== Proteins co-immunoprecipitated with endogenous RBMS1 from human SW480 colon adenocarcinoma cells ==

Endogenous RBMS1 was pulled down with a specific antibody from lysates of SW480 human colon adenocarcinoma cells and compared with pull-downs made with a non-specific IgG antibody. RBMS1 belongs to a small family of RNA-binding proteins with RNA recognition motifs that bind single-stranded DNA and RNA. It has been linked to replication control and to regulating the stability of messenger RNAs.

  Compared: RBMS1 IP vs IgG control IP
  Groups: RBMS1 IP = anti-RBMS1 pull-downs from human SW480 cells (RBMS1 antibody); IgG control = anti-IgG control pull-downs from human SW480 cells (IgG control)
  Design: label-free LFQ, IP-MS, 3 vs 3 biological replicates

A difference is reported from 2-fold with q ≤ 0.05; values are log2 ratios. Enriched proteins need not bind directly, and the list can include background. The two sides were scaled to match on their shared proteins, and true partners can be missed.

Of 255 proteins tested, 1 was enriched.

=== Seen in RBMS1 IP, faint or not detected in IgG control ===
RNA-binding motif, single-stranded-interacting protein 1 (RBMS1): 3/3 replicates.

RBMS1 itself, the bait, was detected only in the specific pull-downs and not in the IgG controls, which shows that the antibody captured its target. No other protein separated from the IgG background. Under these lysis and wash conditions, no stable binding partner of RBMS1 could be told apart from non-specific binding.